# Beta-glucosidase (LOC543072) in Triticum aestivum [A0A3B6LRZ6]

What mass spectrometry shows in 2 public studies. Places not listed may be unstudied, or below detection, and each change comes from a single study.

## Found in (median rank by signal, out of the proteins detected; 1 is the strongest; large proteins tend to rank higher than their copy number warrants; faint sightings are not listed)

  root	no. 1900 of 6100 (1 study)
  leaf	no. 1900 of 4100 (1 study)

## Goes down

  drought (20% PEG-6000, 8 days) vs control — leaves of hydroponically grown wheat seedlings (cultivar Leningradskaya 6) — 1.4x (n=3)